# Macaca fascicularis Serine/threonine-protein kinase PAK 3 (PAK3)

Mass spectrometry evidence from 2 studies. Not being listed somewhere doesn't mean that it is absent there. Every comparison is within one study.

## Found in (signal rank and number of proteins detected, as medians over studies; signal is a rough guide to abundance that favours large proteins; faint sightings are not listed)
  cerebral cortex | rank 790 of 5300 (1 study)
  spinal cord | rank 1500 of 5200 (1 study)

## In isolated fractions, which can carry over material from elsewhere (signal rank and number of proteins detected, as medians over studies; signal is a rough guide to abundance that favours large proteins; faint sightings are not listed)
  cerebral cortex, synaptosomes | rank 380 of 7900 (1 study)